Title: ATG8B, Autophagy-related protein 8b in Arabidopsis thaliana [Q9XEB5]

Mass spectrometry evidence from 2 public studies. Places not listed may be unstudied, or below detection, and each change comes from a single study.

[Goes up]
- Cvi-0 vs Col-0, imbibed seeds, polysomal fraction [seeds of Arabidopsis thaliana accession Cvi-0 vs seeds of Arabidopsis thaliana accession Col-0]: 6.7x (n=3)
- carbon starvation vs control with carbon, in atg5 knockout [Arabidopsis thaliana plants]: 2.5x (n=4)
- nitrogen starvation vs control with nitrogen, in atg5 knockout [Arabidopsis thaliana plants]: 1.8x (n=4)
- carbon starvation vs control with carbon, in atg7 knockout [Arabidopsis thaliana plants]: 11x (n=4)
- nitrogen starvation vs control with nitrogen, in atg7 knockout [Arabidopsis thaliana plants]: 2x (n=4)

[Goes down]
- imbibed (48 h) vs after-ripened seeds, monosomal fraction [seeds of Arabidopsis thaliana accession Col-0]: 3.2x (n=3)
- imbibed (48 h) vs freshly harvested seeds, polysomal fraction [seeds of Arabidopsis thaliana accession Col-0]: 7.5x (n=3)
- imbibed (48 h) vs after-ripened seeds, monosomal fraction [seeds of Arabidopsis thaliana accession Cvi-0]: 3.6x (n=3)